DnaJ family protein (NCU07414), Neurospora crassa

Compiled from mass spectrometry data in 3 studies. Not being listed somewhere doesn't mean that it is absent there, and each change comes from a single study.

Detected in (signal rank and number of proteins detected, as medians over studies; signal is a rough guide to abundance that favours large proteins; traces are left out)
- mycelium; no. 390 of 3600 (1 study)
- cultured cells; no. 660 of 3200 (2 studies, 580 to 750)
- conidia; no. 950 of 3600 (1 study)